# RAB6C (Uncharacterized protein), Bos taurus

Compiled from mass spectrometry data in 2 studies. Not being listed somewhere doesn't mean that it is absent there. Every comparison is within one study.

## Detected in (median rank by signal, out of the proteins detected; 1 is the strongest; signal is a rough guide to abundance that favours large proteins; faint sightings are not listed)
  cumulus cells — no. 680 of 2100 (1 study)
  vitreous humor — no. 520 of 1200 (1 study)

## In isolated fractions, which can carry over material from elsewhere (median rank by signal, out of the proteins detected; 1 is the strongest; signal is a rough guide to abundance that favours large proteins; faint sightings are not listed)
  vitreous humor, extracellular vesicles — no. 140 of 970 (1 study)